# Probable transcriptional regulator (PA2005), Pseudomonas aeruginosa

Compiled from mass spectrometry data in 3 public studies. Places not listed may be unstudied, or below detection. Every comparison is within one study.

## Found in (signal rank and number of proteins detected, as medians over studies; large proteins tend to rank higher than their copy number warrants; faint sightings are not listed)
- cultured cells — no. 2200 of 4100 (1 study)

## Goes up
- oxaborole-resistant mutant 7 vs wild type, in Pseudomonas aeruginosa cultured in LB medium to early stationary phase: 2x (n=4)
- oxaborole-resistant mutant 11 vs wild type, in Pseudomonas aeruginosa cultured in LB medium to early stationary phase: 2x (n=4)
- 10 µM D3 vs DMSO, in Pseudomonas aeruginosa PAO1 cells: 1.8x (n=4)